== PC 17:0_18:3 ==

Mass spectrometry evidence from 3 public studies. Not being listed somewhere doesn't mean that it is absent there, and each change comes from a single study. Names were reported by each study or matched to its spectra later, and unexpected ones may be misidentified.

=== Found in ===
* whole body (Haemonchus contortus) — 1 study
* MCF-7 cells (Homo sapiens) — 1 study
* T-47D cells (Homo sapiens) — 1 study
* blood plasma (Mus musculus) — 1 study